**ISG15, ISG15 ubiquitin like modifier in Chlorocebus sabaeus [A0A0D9S8Z8]**

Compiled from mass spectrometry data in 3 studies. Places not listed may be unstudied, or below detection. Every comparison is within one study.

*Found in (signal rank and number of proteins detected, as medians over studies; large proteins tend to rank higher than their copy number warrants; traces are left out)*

Vero E6 cells (Chlorocebus sabaeus with Severe acute respiratory syndrome coronavirus 2) [#3100 of 5300 (2 studies, 2600 to 3700)]
COS-7 cells [#4100 of 7900 (1 study)]
Vero E6 cells [#3700 of 6100 (1 study)]